**Danio rerio 2-oxoisovalerate dehydrogenase subunit beta, mitochondrial (bckdhb)**

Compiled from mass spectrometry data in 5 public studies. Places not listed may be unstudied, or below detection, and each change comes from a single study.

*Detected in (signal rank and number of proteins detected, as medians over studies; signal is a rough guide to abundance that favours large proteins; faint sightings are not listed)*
* heart; #380 of 1200 (1 study)
* ventricle; #980 of 5000 (1 study)
* atrium; #1500 of 5300 (1 study)
* larval trunk; #3000 of 5700 (1 study)
* liver; #3600 of 5200 (1 study)
* PAC2 cells; #4100 of 6400 (1 study)